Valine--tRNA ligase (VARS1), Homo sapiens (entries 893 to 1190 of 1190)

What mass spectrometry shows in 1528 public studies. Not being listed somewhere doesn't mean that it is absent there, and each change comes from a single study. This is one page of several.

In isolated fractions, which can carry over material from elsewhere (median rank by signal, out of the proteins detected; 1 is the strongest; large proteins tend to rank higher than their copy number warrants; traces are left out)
* fibroblasts, cytosol [no. 310 of 6100 (1 study)]
* virions (Zaire ebolavirus with Homo sapiens) [no. 230 of 3300 (1 study)]
* HCT116 cells, extracellular vesicles [no. 170 of 1800 (1 study)]
* BV-173 cells, cell surface [no. 210 of 2500 (1 study)]
* plasma cells, cell surface [no. 250 of 3500 (1 study)]
* HD-MB03 cells, nucleus [no. 200 of 2200 (1 study)]
* MM.1S cells, cell surface [no. 240 of 2900 (1 study)]
* HEK293T cells, FUS droplets [no. 220 of 2400 (1 study)]
* HNSCC cell lines, culture medium [no. 250 of 3000 (1 study)]
* BEL-1 cells, cell surface [no. 220 of 2300 (1 study)]
* breast adipose tissue, extracellular vesicles [no. 240 of 2300 (1 study)]
* U937 cells, culture medium [no. 230 of 2100 (1 study)]
* Jurkat cells, extracellular vesicles [no. 280 of 3100 (2 studies, 120 to 440)]
* HCT116 cells, membranes [no. 280 of 3100 (2 studies, 190 to 360)]
* MDA-MB-468 cells, culture medium [no. 250 of 2400 (1 study)]
* fetal cortex cerebroids, insoluble extracellular matrix fraction [no. 260 of 2500 (1 study)]
* pancreatic cancer cell lines, nucleus [no. 270 of 2800 (1 study)]
* MDA-MB-231 cells, culture medium [no. 280 of 2800 (2 studies, 170 to 390)]
* cancer-associated fibroblasts, culture medium [no. 340 of 4100 (1 study)]
* IMR-90 cells, insoluble fraction [no. 460 of 7300 (1 study)]
* foreskin fibroblasts, cytoplasm [no. 410 of 5900 (1 study)]
* COLO 205 cells, extracellular vesicles [no. 250 of 2100 (1 study)]
* pancreatic cancer cell lines, culture medium [no. 310 of 2900 (2 studies, 250 to 360)]
* colorectal cancer cell lines, culture medium [no. 360 of 4100 (1 study)]
* brain microvascular endothelial cells, extracellular vesicles [no. 220 of 1500 (1 study)]
* retina, RIPA buffer extract [no. 390 of 4600 (1 study)]
* angular gyrus, sarkosyl-insoluble fraction [no. 500 of 7500 (1 study)]
* K562 cells, extracellular vesicles [no. 250 of 1700 (2 studies, 200 to 300)]
* naive pluripotent stem cells, chromatin [no. 460 of 5600 (1 study)]
* U2OS cells, microtubule-enriched residue [no. 330 of 2800 (1 study)]
* MEG-01 cells, secretome [no. 300 of 2300 (1 study)]
* T128 cells, cell surface [no. 330 of 2800 (1 study)]
* LNCaP cells, extracellular vesicles [no. 390 of 3800 (1 study)]
* HEK293T cells, microsomes [no. 510 of 6400 (1 study)]
* engineered vascular tissue, ECM-enriched extract (guanidine) [no. 570 of 7800 (1 study)]
* LoVo cells, extracellular vesicles [no. 290 of 2000 (1 study)]
* HCT116 cells, nucleus [no. 400 of 3500 (3 studies, 160 to 740)]
* engineered vascular tissue, soluble extract [no. 620 of 8100 (1 study)]
* HCT116 cells, culture medium [no. 340 of 2400 (1 study)]
* MIA PaCa-2 cells, membranes [no. 340 of 2300 (1 study)]
* AMO-1 cells, cell surface [no. 370 of 2600 (3 studies, 280 to 670)]
* HT-1197 cells, amyloid fraction [no. 280 of 1500 (1 study)]
* EBV B lymphoblastoid cells, cell surface [no. 380 of 2700 (1 study)]
* SK-BR-3 cells, membranes [no. 360 of 2500 (1 study)]
* SUIT-2 cells, culture medium [no. 320 of 1900 (1 study)]
* MT-2 cells, culture medium (Homo sapiens with human T-lymphotropic virus 1) [no. 220 of 830 (1 study)]
* KE-37 cells, centrosomes [no. 420 of 3000 (1 study)]
* iPSC-derived cardiac fibroblast matrix, decellularized extracellular matrix [no. 590 of 5700 (1 study)]
* HBEC34-KT cells, culture medium [no. 550 of 5000 (1 study)]
* AC16 cells, extracellular vesicles [no. 350 of 2000 (1 study)]
* HEK293F cells, cytoplasm [no. 600 of 5700 (1 study)]
* HEK293T cells, extracellular vesicles [no. 370 of 2100 (2 studies)]
* myoblasts, membranes [no. 440 of 3000 (1 study)]
* neuroblastoma xenograft, plasma membrane [no. 530 of 4400 (1 study)]
* fibroblasts, organelles (Homo sapiens with Murine respirovirus) [no. 660 of 6700 (1 study)]
* virions (Human betaherpesvirus 5 with Homo sapiens) [no. 390 of 2300 (2 studies)]
* HEK293T cells, REEP5-positive ER membrane vesicles [no. 490 of 3700 (1 study)]
* U2OS cells, SDS-insoluble fraction [no. 260 of 1000 (1 study)]
* AGS cells, extracellular vesicles (Homo sapiens with Helicobacter pylori) [no. 330 of 1600 (1 study)]
* metastatic melanoma tissue, extracellular vesicles [no. 650 of 6000 (1 study)]
* breast fibroblasts, extracellular vesicles [no. 360 of 1900 (1 study)]
* RS4;11 cells, cell surface [no. 430 of 2600 (1 study)]
* NCI-H358 tumoroids, extracellular matrix extract [no. 420 of 2500 (1 study)]
* PANC-1 cells, extracellular vesicles [no. 430 of 2500 (1 study)]
* BEAS-2B cells, nucleus [no. 510 of 3600 (1 study)]
* HL-60 cells, nucleus [no. 370 of 1900 (1 study)]
* keratinocytes, integrin adhesion complexes [no. 330 of 1500 (1 study)]
* MCF-7 cells, extracellular vesicles [no. 430 of 2300 (2 studies, 180 to 670)]
* angular gyrus, Sarkosyl-soluble fraction [no. 560 of 4000 (1 study)]
* CD4+ T cells, extracellular vesicles [no. 280 of 1000 (1 study)]
* K562 cells, lysosomes [no. 550 of 3700 (1 study)]
* fibroblasts, organelles [no. 750 of 6700 (1 study)]
* H1299 cells, nuclear inclusions [no. 530 of 3300 (1 study)]
* MDA-MB-231 cells, cytosol [no. 610 of 4200 (1 study)]
* HEK293 cells, chromatin [no. 630 of 4500 (1 study)]
* HUVEC, extracellular matrix deposit [no. 390 of 1700 (1 study)]
* glioblastoma cells, culture medium [no. 460 of 2300 (2 studies, 350 to 570)]
* BLaER1 cells, chromatin [no. 660 of 4800 (1 study)]
* JEG-3 cells, extracellular vesicles [no. 390 of 1600 (1 study)]
* brain microvascular endothelial cells, extracellular vesicles (Homo sapiens with Escherichia coli) [no. 340 of 1200 (1 study)]
* HCT116 cells, mitochondria [no. 510 of 2700 (1 study)]
* SUP-B15 cells, cell surface [no. 480 of 2300 (1 study)]
* fetal cortex cerebroids, cellular CHAPS-soluble fraction [no. 520 of 2700 (1 study)]
* middle frontal gyrus, membranes [no. 410 of 1700 (1 study)]
* BEAS-2B cells, cytoplasm [no. 620 of 3800 (1 study)]
* liver, microsomes [no. 620 of 3800 (1 study)]
* cerebral cortex, synaptoneurosomes [no. 740 of 5400 (1 study)]
* fibroblasts, nucleus (Homo sapiens with Murine respirovirus) [no. 820 of 6600 (1 study)]
* trophectoderm stem cells, nanovesicles [no. 460 of 2100 (1 study)]
* REH cells, cell surface [no. 480 of 2300 (1 study)]
* fibroblasts, nucleus [no. 830 of 6600 (1 study)]
* vascular smooth muscle cells, extracellular vesicles [no. 640 of 3900 (1 study)]
* SEM cells, cell surface [no. 500 of 2400 (1 study)]
* PC-3 cells, extracellular vesicles [no. 620 of 3600 (1 study)]
* NGP cells, plasma membrane [no. 770 of 5500 (1 study)]
* MRC-5 cells, membranes [no. 550 of 2800 (1 study)]
* RT4 cells, amyloid fraction [no. 380 of 1300 (1 study)]
* KG-1a cells, SMA-resistant membranes [no. 550 of 2700 (1 study)]
* PNT2 cells, membranes [no. 590 of 3000 (1 study)]
* iPSC-derived motor neurons, synaptosomes [no. 630 of 3300 (1 study)]
* MDS-L cells, nucleus [no. 540 of 2400 (1 study)]
* AGS cells, extracellular vesicles [no. 420 of 1400 (1 study)]
* HEK293F cells, sucrose cushion pellet [no. 500 of 2000 (1 study)]
* retina, lysis buffer extract [no. 740 of 4400 (1 study)]
* myeloma plasma cells, cell surface [no. 520 of 2000 (1 study)]
* rhabdomyosarcoma cells, membranes [no. 770 of 4500 (1 study)]
* HUVEC, culture medium [no. 650 of 3100 (1 study)]
* HEK293 cells, exported nanoparticle-condensate complexes [no. 580 of 2500 (1 study)]
* TOM-1 cells, cell surface [no. 560 of 2300 (1 study)]
* ARH-77 cells, cell surface [no. 580 of 2500 (1 study)]
* bronchial epithelial cells, mucus [no. 740 of 4000 (1 study)]
* C-33 A cells, cytoplasm [no. 570 of 2300 (1 study)]
* apoptotic bodies, extracellular vesicles [no. 560 of 2200 (1 study)]
* pancreatic stellate cells, culture medium [no. 550 of 2100 (1 study)]
* white matter, extracellular vesicles [no. 710 of 3500 (1 study)]
* HT-29 cells, extracellular vesicles [no. 580 of 2300 (1 study)]
* MDA-MB-231 cells, extracellular vesicles [no. 530 of 1900 (2 studies, 520 to 530)]
* HEK293T cells, lysosomes [no. 640 of 2700 (1 study)]
* substantia nigra, neuromelanin granules [no. 520 of 1800 (1 study)]
* HIPEC cells, extracellular vesicles (Homo sapiens with Human betaherpesvirus 5) [no. 600 of 2300 (1 study)]
* cerebral cortex, microvessels [no. 980 of 6100 (1 study)]
* iPSC-derived astrocytes, extracellular vesicles (Homo sapiens with JC polyomavirus) [no. 760 of 3600 (1 study)]
* MDA-MB-231 cells, nucleus [no. 880 of 4600 (1 study)]
* RKO cells, culture medium [no. 610 of 2200 (1 study)]
* SW480 cells, extracellular vesicles [no. 590 of 2000 (1 study)]
* 16HBE14o- cells, microvesicles [no. 810 of 3800 (1 study)]
* HEK293F cells, cytosol [no. 710 of 2900 (1 study)]
* nasal epithelial cells, mucus [no. 830 of 4000 (1 study)]
* HEK293 cells, culture medium [no. 680 of 2500 (1 study)]
* NBL-S cells, plasma membrane [no. 940 of 4800 (1 study)]
* LS1034 cells, culture medium [no. 1000 of 5700 (1 study)]
* COLO 205 cells, culture medium [no. 660 of 2200 (1 study)]
* spinal cord, synaptoneurosomes [no. 1000 of 5500 (1 study)]
* SH-SY5Y cells, mitochondria [no. 780 of 3000 (1 study)]
* iPSC-derived astrocytes, extracellular vesicles [no. 950 of 3600 (1 study)]
* 16HBE14o- cells, microvesicles (Homo sapiens with Mycobacteroides abscessus) [no. 1100 of 4500 (1 study)]
* PC-3 cells, membranes [no. 1100 of 4600 (1 study)]
* IMR-90 cells, soluble fraction [no. 1400 of 7100 (1 study)]
* HEK293 cells, mitochondria [no. 1200 of 5200 (2 studies, 920 to 1400)]
* NCCIT cells, membranes [no. 1000 of 3400 (1 study)]
* liver, low-speed pellet [no. 1000 of 3600 (1 study)]
* LAPC-4 cells, extracellular vesicles [no. 1400 of 5600 (1 study)]
* A549 cells, late endosomes (Homo sapiens with Influenza A virus) [no. 1600 of 7200 (1 study)]
* glioblastoma cells, mitochondria-associated membranes [no. 1700 of 7500 (1 study)]
* A549 cells, early endosomes (Homo sapiens with Influenza A virus) [no. 1700 of 7400 (1 study)]
* NLF cells, plasma membrane [no. 1300 of 4300 (1 study)]

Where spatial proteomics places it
* cytosol [U2OS cells, HEK293 cells, THP-1 cells]
* dense cytosol [MRC-5 cells, fibroblasts]

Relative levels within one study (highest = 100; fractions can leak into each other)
* induced pluripotent stem cells 100, neural progenitor cells 60, cortical neurons 38
* hepatocytes 100, liver sinusoidal endothelial cells 86, hepatic stellate cells 73, Kupffer cells 30
* KOPN-8 cells cell surface 100, BEL-1 cells cell surface 59, EBV B lymphoblastoid cells cell surface 41, RS4;11 cells cell surface 28, down to TOM-1 cells cell surface 23
* MOLM-13 cells 100, EOL-1 cells 90, SKM-1 cells 86, THP-1 cells 75, down to NB4 cells 29
* TT cells 100, COR-L24 cells 64, SU.86.86 cells 64, KYSE-270 cells 31
* SK-BR-3 cells membranes 100, PNT2 cells membranes 71, Caco-2 cells membranes 27
* fractions of trophectoderm stem cells: whole 100, nanovesicles 72, extracellular vesicles 38
* HCT116 cells 100, U2OS cells 83, RPE1 cells 68, HEK293T cells 49
* Hep3B cells 100, HuH-1 cells 52, PLC/PRF/5 cells 52, HepG2 cells 50, down to HuH-6 cells 18
* K562 cells 100, NCI-H2030 cells 98, SK-MEL-2 cells 79, SK-MEL-147 cells 77, down to BLM cells 29
* MM.1S cells extracellular vesicles 100, U266 cells extracellular vesicles 58, H929 cells extracellular vesicles 32
* SW1990 cells 100, Panc 10.05 cells 98, AsPC-1 cells 41, HPAC cells 39, down to MIA PaCa-2 cells 31
* Hep3B cells 100, HuH-1 cells 52, PLC/PRF/5 cells 52, HepG2 cells 50, down to Huh-6 cells 18
* PANC-1 cells 100, PANC-1 and stellate cell co-culture 84, pancreatic stellate cells 22
* bone marrow reticulocytes 100, reticulocytes 29
* fractions of neural stem cells: cytosol 100, whole 88, nucleus 28
* fractions of MDA-MB-231 cells: small extracellular vesicles 100, blebbisomes 38, motile vesicles 24, large extracellular vesicles 20

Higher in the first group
* human A1847 ovarian cancer cells | dBET6-resistant vs parental | 1.5x (n=4)
* human A1847 ovarian cancer cells | thalidomide-degrader-resistant vs parental | 1.7x (n=4)
* human acute myeloid leukaemia cells | TGS1 knockdown vs control shRNA | 1.7x (n=3)
* ascending colon biopsies from pediatric patients | ulcerative colitis affected area vs control | 1.5x (n=30)
* human bone marrow reticulocytes vs human circulating reticulocytes isolated from peripheral blood | bone marrow (immature) reticulocytes vs circulating reticulocytes | 3.3x (n=4)
* surgically resected breast tissue from patients with triple-negative breast cancer | triple-negative breast tumor vs matched adjacent non-tumor tissue | 1.6x (n=9)
* human Calu-3 cells | SARS-CoV-2 infection (24 h) vs mock | 1.9x (n=3)
* extracellular vesicles isolated from the interstitium of human colon tissue | colon tumour vs non-tumour mucosa | 1.8x (n=10)
* colorectal adenocarcinoma tissue of colorectal cancer patients vs colonic mucosa of colorectal cancer patients | colorectal adenocarcinoma vs matched benign colonic mucosa | 1.5x (n=15)
* immature hepatocytes (day 16 of differentiation) derived from human embryonic stem cells | HNF4A DNA-binding domain deletion vs wild type, at day 16 | 1.9x (n=4)
* human iPSC-derived NGN2-induced glial-free excitatory neurons (igNeurons) differentiated from iPSCs | day 40 neurons vs undifferentiated iPSCs | 1.5x (n=3)
* small extracellular vesicles from the supernatant of human iPSC-derived astrocytes | TNFα and IL-1β stimulation (14 days) vs unstimulated | 1.9x (n=5)
* liver tissue from patients with hepatocellular carcinoma | hepatocellular carcinoma tumor vs adjacent non-tumor tissue | 1.8x (n=124)
* formalin-fixed paraffin-embedded liver tissue from patients with hepatocellular carcinoma | lymphocyte-rich hepatocellular carcinoma vs adjacent normal tissue | 1.6x (n=13)
* RIPA-soluble protein fraction of human liver tissue | severe alcohol-related hepatitis vs healthy liver | 1.6x (n=11)
* RIPA-soluble protein fraction of human liver tissue | alcohol-related cirrhosis vs healthy liver | 1.5x (n=11)
* surgically resected lung tissue from lung adenocarcinoma patients | lung adenocarcinoma vs matched adjacent normal lung | 2.2x (n=22)
* human MDA-MB-231 triple-negative breast cancer cells | radioresistant vs parental (radiosensitive) | 1.6x (n=3)
* human SW620 colorectal adenocarcinoma cells vs human SW480 colorectal adenocarcinoma cells | SW620 vs SW480 cells | 1.4x (n=3)

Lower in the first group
* angular gyrus of human brain, sarkosyl-insoluble fraction | Alzheimer's disease vs age-matched controls | 1.6x (n=44)
* primary human brain astrocytes cultured from healthy cortical tissue | HIV-1 and SARS-CoV-2 co-infection vs mock | 1.5x (n=3)
* primary B cells isolated from human peripheral blood and cultured | EBV infection (7 days) vs uninfected | 1.4x (n=3)
* primary B cells isolated from human peripheral blood and cultured | EBV infection (14 days) vs uninfected | 1.7x (n=3)
* primary B cells isolated from human peripheral blood and cultured | EBV infection (28 days) vs uninfected | 1.6x (n=3)
* cultured human cells | STM METTL3 inhibitor vs DMSO | 1.4x (n=4)
* normal human dermal fibroblasts cultured in vitro | conversion into adipocyte-like cells vs non-converted fibroblasts | 1.6x (n=6)
* human neocortex-derived neuroepithelial stem cell cultures | 30 days of differentiation vs undifferentiated stem cells | 1.7x (n=3)
* human neocortex-derived neuroepithelial stem cell cultures | 60 days of differentiation vs undifferentiated stem cells | 1.9x (n=3)
* human neocortex-derived neuroepithelial stem cell cultures | 90 days of differentiation vs undifferentiated stem cells | 2.2x (n=3)
* human neocortex-derived neuroepithelial stem cell cultures | 120 days of differentiation vs undifferentiated stem cells | 1.8x (n=2)
* conditioned medium of human DiFi colorectal cancer cells | 3D bioreactor vs 2D plate culture, supermeres | quantified only in Supermere 2D (n=3)
* embryoid bodies differentiated from human HS980 embryonic stem cells vs human HS980 embryonic stem cells | embryoid body differentiation vs undifferentiated stem cells | 1.3x (n=3)
* microdissected parenchymal regions of pancreas from pancreatic ductal adenocarcinoma patients | neoplastic parenchyma vs histologically healthy acinar parenchyma | 2.2x (n=9)
* frontal cortex tissue homogenates from human donors | Alzheimer's disease (Braak 4-6) vs non-demented controls (Braak 0-3) | 1.6x (n=30)
* frontal cortex tissue homogenates from human donors | cerebral amyloid angiopathy vs non-demented controls (Braak 0-3) | 2.1x (n=5)
* human HCC827 lung adenocarcinoma cells | gefitinib-resistant HCC827/GR vs parental HCC827 | 1.6x (n=3)
* mitoplasts from human HEK293 cells | ATPAF1, ATPAF2 and FMC1 triple knockout vs wild type | 1.7x (n=2)
* human HEK293T cells | chronic heat stress 39 °C for 1 day vs 37 °C, wild type | 1.9x (n=3)
* human HEK293T cells | chronic heat stress 39 °C for 4 days vs 37 °C, wild type | 1.9x (n=3)
* human HEK293T cells | chronic heat stress 39 °C for 4 days vs 37 °C, Hsp90α knockout | 1.9x (n=3)
* human HEK293T cells | chronic heat stress 39 °C for 4 days vs 37 °C, Hsp90β knockout | 1.7x (n=3)
* human hematopoietic stem cells cultured ex vivo | day 11 vs day 7 of culture | 1.7x (n=4)
* human induced pluripotent stem cells undergoing hepatogenic differentiation | day 12 of hepatogenic differentiation vs day 0 undifferentiated | 2.7x (n=4)
* human induced pluripotent stem cells undergoing hepatogenic differentiation | day 12 of HC3X differentiation vs day 0 undifferentiated | 3.3x (n=4)
* human induced pluripotent stem cells undergoing hepatogenic differentiation | day 20 of HC3X differentiation vs day 0 undifferentiated | 4.2x (n=4)
* human HMC3 microglial cells | narciclasine (24 h) vs DMSO | 1.8x (n=3)
* human imBMEP-A immortalized bone marrow erythroid progenitor cells | day 7 vs day 0 of differentiation | 1.7x (n=8)
* human IMR-32 neuroblastoma cells stably transduced with shRNA lentivirus | PHLDA1 silencing vs control shRNA | 1.8x (n=5)
* induced hepatocytes differentiated from human iPSCs in culture vs human induced pluripotent stem cells | induced hepatocytes vs iPSCs, both control | 1.6x (n=5)
* human iPSC-derived NGN2-induced glutamatergic neurons | differentiation time point 10 vs time point 1 | 2.2x (n=2)
* H9 human embryonic stem cells differentiating into induced neurons by NGN2 induction | day 8 vs day 0 of neuronal differentiation | 1.5x (n=2)
* decellularized extracellular matrix deposited by iPSC-derived cardiac fibroblasts | pro-fibrotic conditions (no bFGF, higher seeding density) vs control (bFGF) | 2.1x (n=3)
* human induced pluripotent stem cells differentiated into keratinocytes in culture | day 17 of differentiation vs day 0 | 1.7x (n=5)
* human jejunal enteroids derived from adult stem cells | apical-out suspension culture vs Matrigel culture, both in differentiation medium for 6 days | 1.6x (n=4)
* human K029A melanoma cells | chronic BRAF-inhibitor resistant vs parental, both DMSO-treated | 1.4x (n=3)
* human K562 cells | 10-fold excess cysteine vs complete medium (24 h) | 1.5x (n=4)
* adjacent non-tumour kidney tissue from patients with chromophobe renal cell carcinoma | chromophobe renal cell carcinoma tumour vs adjacent healthy kidney tissue | 2.4x (n=10)
* primary non-small cell lung tumours from patients | squamous cell carcinoma vs adenocarcinoma | 1.7x (n=24)
* human MCF7 breast cancer cells | long-term estrogen-deprived (LTED) cells in their own estrogen-free medium vs parental cells in normal medium | 1.5x (n=3)
* human MHH-ES-1 Ewing sarcoma cells with doxycycline-inducible EWSR1-FLI1 shRNA | doxycycline-induced EWSR1-FLI1 knockdown vs untreated | 1.8x (n=3)
* neural progenitor cells differentiated from human induced pluripotent stem cells vs human induced pluripotent stem cells | neural progenitor cells vs pluripotent stem cells | 1.7x (n=6)
* formalin-fixed paraffin-embedded pancreas tissue from people | acinar cell carcinoma vs normal | 1.6x (n=9)
* formalin-fixed paraffin-embedded pancreas tissue from people | pancreatoblastoma vs normal | 2.2x (n=9)
* formalin-fixed paraffin-embedded pancreas tissue from people | pancreatic ductal adenocarcinoma vs normal | 2x (n=9)
* human PaTu-8902 pancreatic cancer cells | 5 uM brequinar (7 days) vs DMSO | 1.4x (n=3)
* human RD-ES Ewing sarcoma cells with doxycycline-inducible EWSR1-FLI1 shRNA | doxycycline-induced EWSR1-FLI1 knockdown vs untreated | 2x (n=3)
* human SH-SY5Y neuroblastoma cells | differentiated vs undifferentiated, wild type | 1.9x (n=3)
* patient-derived SU-DIPGXIII diffuse midline glioma cells | FB23-2 (8 µM, 24 h) vs DMSO | 1.6x (n=3)
* human SW620 colorectal cancer cells | oxaliplatin vs untreated, both with scramble siRNA | 2.3x (n=3)
* human SW620 colorectal cancer cells | oxaliplatin vs untreated, both with OGT knockdown | 3.3x (n=3)
* serum-free conditioned medium from PMA-differentiated human THP-1 macrophages | M1 polarisation (IFN-γ and LPS) vs unpolarised M0 | 1.6x (n=3)
* PMA-differentiated human THP-1 macrophages vs human THP-1 cells | PMA-differentiated M0 macrophages vs undifferentiated THP-1 monocytes | 1.7x (n=3)
* human naive pluripotent stem cells differentiated in 2D culture toward trophectoderm | 2% DMSO vs N2B27 medium without DMSO | 1.6x
* tumour interstitial fluid from human skin tumour biopsies | squamous cell carcinoma vs basal cell carcinoma | 2.4x (n=7)
* extracellular vesicles from human U266 multiple myeloma cells vs extracellular vesicles from human MM.1s multiple myeloma cells | U266 EVs vs MM.1s EVs | 1.8x (n=3)
* chromatin fraction of human U2OS cells | H2O2 (60 min) vs untreated | 1.7x (n=4)

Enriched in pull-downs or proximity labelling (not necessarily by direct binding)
* immunoprecipitates from human chronic lymphocytic leukemia cells vs immunoprecipitates from human B-cell lysates | TCL1A antibody pull-down vs IgG isotype control | 3.8x (n=3)
* co-immunoprecipitates from transfected human cells | IL-23alpha co-IP vs empty vector, both UV-irradiated | 2.8x (n=3)
* Sid-bait resin pull-downs from human cultured cells | Sid bait pull-down vs resin without bait, untreated cells | 4x (n=3)
* tagged-bait pull-downs from human Flp-In T-REx 293 cells | ADAR1 p150 EAA mutant bait vs GFP control bait, no interferon | 3x (n=3)
* immunoprecipitates from DSP-crosslinked human HCT116 cells | anti-Protrudin immunoprecipitation vs no-antibody control | 2.4x (n=3)
* immunoprecipitates from parental human HCT116 cells | HUWE1 pull-down vs IgG control, parental cells | quantified only in Parental HUWE1 IP (n=3)
* streptavidin pull-downs of biotinylated proteins from human HEK293 Flp-In T-REx cells expressing FLAG-TurboID constructs | RNPS1 C-terminal deletion-TurboID vs NLS-TurboID control | quantified only in RNPS1 DelC (n=4)
* anti-FLAG pull-downs from human HEK293 cells transfected with FLAG-tagged constructs | FLAG-POLR3B R103H pull-down vs empty FLAG vector, both with riluzole | quantified only in R103H riluzole (n=3)
* GFP-Trap pull-downs from nuclear-enriched extracts of human HEK293 Flp-In T-REx cells | eGFP-FAN1 pull-down vs parental cells without GFP-FAN1 | 16x (n=4)
* anti-HA immunoprecipitates from human HEK293 Flp-In T-REx FAM136A knockout cells grown on glucose | HA-CCDC127 pull-down vs mock, both in FAM136A knockout cells | 2.1x (n=4)
* human 293T cells expressing APEX2 alone or APEX2-tagged ER exit site components | APEX2-SEC12 vs APEX2 alone, in parental cells | 3.2x (n=4)
* human 293T cells expressing APEX2 alone or APEX2-tagged ER exit site components | APEX2-SEC13 vs APEX2 alone, in parental cells | 3.2x (n=4)
* human 293T cells expressing APEX2 alone or APEX2-tagged ER exit site components | APEX2-SEC23B vs APEX2 alone, in parental cells | 2.2x (n=4)
* human 293T cells expressing APEX2 alone or APEX2-tagged ER exit site components | APEX2-SEC24A vs APEX2 alone, in parental cells | 2.3x (n=4); this study has 5 more such comparisons
* anti-FLAG pull-downs from human HEK293T cells transfected with FLAG-tagged YARS1 vs anti-FLAG pull-downs from human HEK293T cells transfected with FLAG tag only | FLAG-YARS1 pull-down vs FLAG tag alone | quantified only in FLAG-YARS1 (n=3)
* Virotrap particle anti-FLAG pull-downs from human HEK293T cells | ZFAND1 full-length pull-down vs eDHFR control | 2.6x (n=3)
* streptavidin pull-downs of APEX2-labelled proteins from doxycycline-induced human HEK293T cells expressing APEX2 fusion constructs | wild-type TTP-APEX2 pull-down vs GFP-APEX2 control | 2.1x (n=3)
* anti-HA pull-downs from human HEK293T AIFM1 knockout cells | AIFM1-HA pull-down vs mock | 3.8x (n=4)
* anti-FLAG/STREP affinity purifications from human HEK293T cells | FLAG-STREP-Elongin-C/MYC-Elongin-B pull-down vs FLAG-STREP empty vector pull-down | 43x (n=3)
* Strep-Tactin pull-downs from human HEK293T cells | AKAP2 pull-down vs empty vector pull-down | 6.5x (n=3)
* anti-GFP pull-downs from human HEK293T cells transfected with GFP constructs | BBS6-GFP pull-down vs GFP alone | quantified only in BBS6 bait (n=4)
* avidin pull-downs of biotinylated proteins from human MDA-MB-231 breast cancer cells stably expressing BirA* fusions, grown on gelatin with biotin | Tks5-BirA* pull-down vs BirA* alone pull-down | 2.4x (n=2)
* avidin pull-downs of biotinylated proteins from human MDA-MB-231 breast cancer cells stably expressing BirA* fusions, grown on gelatin with biotin | DeltaPX-Tks5-BirA* pull-down vs BirA* alone pull-down | 2x (n=2)
* streptavidin pull-downs of biotinylated proteins from human MRC-5/hTERT lung fibroblasts expressing TurboID fusions | IFNAR2-TurboID vs Lyn11-GFP-TurboID, both with IFN-α2 for 60 min | quantified only in IFNAR2 60 min (n=3)
* anti-ITM2B immunoprecipitates from post-mortem human retina | mouse anti-ITM2B pull-down vs mouse IgG control | 68x (n=3, technical repeats)
* anti-HA pull-downs from human SH-SY5Y cells stably expressing HA-FLAG-tagged proteins | HA-FLAG-CCNF pull-down vs HA-FLAG-TBC1D7 pull-down | 4.7x (n=3)

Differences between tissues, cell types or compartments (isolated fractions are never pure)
* Homo sapiens CD4+ T cells | nucleus vs cytosol, resting cells | 3.3x lower (n=3)
* Homo sapiens CD4+ T cells | membrane/organelle fraction vs cytosol, resting cells | 2.6x lower (n=3)
* Homo sapiens | CD8+ T cells vs B cells | 1.9x lower (n=4)
* microdissected layers of human developing neocortex | cortical plate vs ventricular zone | 2.2x higher (n=4, technical repeats)
* Homo sapiens cultured cells | nucleus vs cytoplasm in mock-infected cells | 5.3x lower (n=4)
* conditioned medium of human DiFi colorectal cancer cells | supermeres vs extracellular vesicle pellet, 2D culture | 4.7x lower (n=3)
* conditioned medium of human DiFi colorectal cancer cells | supermeres vs extracellular vesicle pellet, 3D culture | quantified only in EV pellet 3D (n=3)
* laser-capture microdissected formalin-fixed lung tissue from humans | fibroblastic foci vs IPF alveoli | 1.7x higher (n=12)
* Homo sapiens foreskin fibroblasts | nuclear vs cytoplasmic fraction, mock-infected | 5.6x lower (n=3)
* Homo sapiens HEK293F cells | nuclear fraction vs cytoplasmic fraction | 4.1x lower (n=4)
* Homo sapiens | Huh-7 Lunet hepatoma cells vs HEK293 cells | 1.6x higher (n=4)
* Homo sapiens | MCF-7 vs HEK293 cells | 1.6x lower (n=3)
* extracellular vesicles from human MDA-MB-231 breast cancer cells | MoVes vs small EVs | 3.9x lower (n=3)
* human neural stem cells | nucleus vs whole cell input | 2.9x lower (n=4)
* human neural stem cells | nucleus vs cytosol | 3.5x lower (n=4)
* Homo sapiens | hSYN1::dTomato+ neurons vs SOX2::EGFP+ progenitors at day 60 | 1.3x higher (n=3)
* Homo sapiens | islets vs exocrine tissue, non-pregnant | 1.6x lower (n=6)
* Homo sapiens | stroma vs tumor epithelium | 1.5x lower (n=15)
* Homo sapiens | tumor cell compartment vs stroma compartment, primary tumor | 6x higher (n=12)
* human SW480 colorectal cancer cells | small extracellular vesicles vs cell lysate | 20x lower (n=3)
* human SW480 colorectal cancer cells | large extracellular vesicles vs cell lysate | 12x lower (n=3)
* human SW620 colorectal cancer cells | small extracellular vesicles vs cell lysate | 7.5x lower (n=3)
* human SW620 colorectal cancer cells | large extracellular vesicles vs cell lysate | 3.6x lower (n=3)
* human SW620 colorectal cancer cells | small membrane-bound remnants vs cell lysate | 1.6x higher (n=3)
* Homo sapiens trophectoderm stem cells | extracellular vesicles vs whole cell lysate | 2.5x lower (n=6)
* laser-microdissected formalin-fixed post-mortem human brain tissue | white matter vs cortex in control brain | 2x lower (n=3)

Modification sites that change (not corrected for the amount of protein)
* K246 acetylation (P26640): human HAP1 cells | HDAC3 knockout with catalytically inactive HDAC3 vs wild type | 1.4x lower (n=3)
* K432 acetylation (P26640): human HAP1 cells | HDAC3 knockout with catalytically inactive HDAC3 vs wild type | 1.4x lower (n=3)
* K560 acetylation (P26640): human HAP1 cells | HDAC3 knockout with catalytically inactive HDAC3 vs wild type | 1.5x lower (n=3)
* S301 phosphorylation (P26640): human HaCaT cells | 10% serum (10 min) vs untreated | 9.8x lower (n=4)
* T284 phosphorylation (P26640): human cardiac myocytes (HCM) in culture | 10% serum (10 min) vs untreated | 2.3x higher (n=4)